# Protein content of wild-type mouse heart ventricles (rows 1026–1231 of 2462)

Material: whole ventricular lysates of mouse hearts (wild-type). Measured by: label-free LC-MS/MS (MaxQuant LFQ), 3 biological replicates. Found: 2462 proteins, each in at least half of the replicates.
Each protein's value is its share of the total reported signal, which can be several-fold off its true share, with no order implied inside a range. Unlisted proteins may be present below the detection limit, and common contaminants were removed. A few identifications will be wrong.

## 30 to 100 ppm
Abcf1
Acot9/Acot10
Acox1
Actl6a
Acy3
Akr1a1
Aldh1b1
Aldh9a1
Ank3
Anxa7
Ap2a1
Arl6ip5
Asph
Bag2
Bckdk
Blvra
Bola1
Btf3l4
C4b
Cacybp
Cand1
Cand2
Capza1
Carhsp1
Cd47
Cdipt
Cdv3
Chchd10
Chchd7
Clic1
Clip1
Clpb
Cluh
Cmpk1
Col1a2
Col6a6
Comt
Copb1
Cops2
Coro6
Cp
Cryz
Cyrib
Dcps
Ddx39b/Ddx39a
Ddx5
Dhrs7c
Dlg1
Dnaja4
Dpp3
Dync1li1
Dynll2
Egfr
Eif2s1
Eif3a
Eif3f
Eif3j1
Eif4g2
Eml1
Ephx1
Eprs1
Erh
Etfrf1
F13a1
Fkbp4
Fundc2
Galt
Ganab
Gbe1
Get3
Glrx5
Glul
Gng12
Gps1
Gspt1
Gsr
Gstt1
Hdlbp
Hmox2
Hnrnph1
Hspa1a/Hspa1b
Htra2
Ipo5
Ipo7
Isg15
Itga2b
Itpa
Kif5b
Ktn1
Lama5
Map3k20
Micos10
Mlip
Mmgt1
Mpv17
Mrpl21
Mrpl23
Mrpl43
Mrpl50
Mrpl9
Mrps35
Mtch1
Mterf2
Mthfd1
Mtx1
Mvp
Myot
Nadk2
Nap1l4
Ncl
Ndufaf1
Nedd4
Nmnat3
Nrap
Nsfl1c
Nudt8
Osbp
Oxnad1
Pa2g4
Pafah1b1
Pcyox1
Pdcd6ip
Pdk4
Pdxk
Pea15
Pex19
Pfkp
Picalm
Plek
Plg
Pls1
Poldip2
Ppib
Ppm1a
Ppp1r14c
Prelp
Prep
Prkaa2
Prmt1
Prpf19
Prps1/Prps2
Prune1
Psmb7
Psmc1
Psmc2
Psmc4
Psmd12
Psmd13
Psmd14
Psmd6
Psmd8
Ptbp1
Ptcd3
Ptges3
Pura
Rab14
Rab18
Rab2a
Rab5b
Rab5c
Rac1/Rac3/Rac2
Rbm3
Rbpms
Rdh13
Rnh1
Rpl19
Rpl30
Rpl31
Rpl38
Rpl8
Rps26
Rras
Rras2
S100a13
Scrn2
Septin7
Serpinc1
Sh3bgr
Shmt2
Sirt3
Slc25a22
Slc8a1
Smc1a
Sorbs3
Surf4
Tars3
Tbrg4
Tcp1
Tecrl
Tfam
Tha1
Timm8b
Tkt
Tmed10
Tmem38a
Tnxb
Tomm70
Ttc38
Unc45b
Usp24
Usp5
Utrn
Vps26a
Vwf
Ykt6
Zyx